# Bos taurus HP1BP3, Heterochromatin protein 1-binding protein 3

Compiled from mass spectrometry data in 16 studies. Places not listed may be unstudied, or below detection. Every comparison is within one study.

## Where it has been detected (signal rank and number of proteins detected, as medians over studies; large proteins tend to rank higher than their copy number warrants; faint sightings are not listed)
  anterior pituitary | no. 280 of 3800 (1 study)
  peripheral blood lymphocytes | no. 200 of 1900 (1 study)
  testis | no. 530 of 4400 (1 study)
  granulosa cells | no. 560 of 4100 (1 study)
  milk somatic cells | no. 380 of 1500 (1 study)
  MDBK cells (Bos taurus with Caprine alphaherpesvirus 1) | no. 720 of 3100 (1 study)
  arcuate nucleus | no. 860 of 4300 (1 study)
  MDBK cells | no. 740 of 3100 (1 study)
  oocytes | no. 350 of 560 (1 study)
  kidney | no. 1100 of 5200 (1 study)
  cumulus cells | no. 700 of 2100 (1 study)
  submandibular gland | no. 850 of 3100 (1 study)
  myoblasts | no. 1100 of 4800 (1 study)
  rumen epithelium | no. 890 of 3000 (1 study)
  soft palate epithelial cells (Bos taurus with Foot-and-mouth disease virus) | no. 820 of 2400 (1 study)

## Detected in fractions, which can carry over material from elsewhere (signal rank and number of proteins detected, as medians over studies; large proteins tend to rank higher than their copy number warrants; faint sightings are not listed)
  ovarian cortex, decellularized extracellular matrix | no. 350 of 1900 (1 study)
  ovarian medulla, decellularized extracellular matrix | no. 470 of 2200 (1 study)

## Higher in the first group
  primary bovine myoblast lines derived from skeletal muscle and expanded in culture; conventional differentiation medium vs undifferentiated myoblasts in myoblast medium: 2× (n=2)

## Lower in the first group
  peripheral blood lymphocytes of cows whose calves had bovine neonatal pancytopenia (immune deviant phenotype); pokeweed mitogen (48 h) vs unstimulated, in BNP immune deviant cows: 2× (n=2)

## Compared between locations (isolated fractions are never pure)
  insoluble fraction of lens cortex fiber cells from bovine lenses; outer cortex region 1 vs outer cortex region 2: 4.1× lower (n=4)